lrp-1 (Low-density lipoprotein receptor-related protein), Caenorhabditis elegans

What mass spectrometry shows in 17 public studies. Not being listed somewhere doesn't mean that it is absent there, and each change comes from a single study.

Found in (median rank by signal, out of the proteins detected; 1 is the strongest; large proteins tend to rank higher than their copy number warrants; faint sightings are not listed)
young adult	rank 660 of 5200 (2 studies, 300 to 1000)
larva	rank 900 of 3300 (1 study)
whole animal	rank 1200 of 5000 (3 studies, 1100 to 1700)
L4 larva	rank 1500 of 6000 (1 study)
dauer larva	rank 1300 of 3100 (1 study)
whole organism	rank 2300 of 4100 (4 studies, 410 to 3500)
whole body	rank 2900 of 5200 (5 studies, 1100 to 4400)

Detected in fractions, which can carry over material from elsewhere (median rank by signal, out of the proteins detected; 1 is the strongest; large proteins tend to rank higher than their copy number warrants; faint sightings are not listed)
L4 larva, mitochondria	rank 440 of 5900 (1 study)
whole animal, polysomes	rank 530 of 2900 (1 study)
whole animal, insoluble fraction	rank 960 of 3900 (1 study)

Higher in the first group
day 6 vs day 0, wild type [insoluble protein aggregates from Caenorhabditis elegans]: 1.8-fold (n=3)
day 15 vs day 1 of adulthood, wild type [whole adult C. elegans worms]: 1.6-fold (n=4)
adult day 12 vs adult day 2, both control RNAi [whole adult Caenorhabditis elegans worms fed E. coli HT115]: 1.6-fold (n=5)

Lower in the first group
daf-2(e1370) vs wild type, both at day 15 of adulthood [whole adult C. elegans worms]: 1.8-fold (n=4)

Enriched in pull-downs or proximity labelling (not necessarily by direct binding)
Sip1 pull-down vs pre-immune serum control, at 37 °C [antiserum co-immunoprecipitations from lysate of mixed-stage Caenorhabditis elegans worms]: 8.4-fold (n=3)
Hsp16.2 pull-down vs pre-immune serum control, at 37 °C [antiserum co-immunoprecipitations from lysate of mixed-stage Caenorhabditis elegans worms]: 5.2-fold (n=3)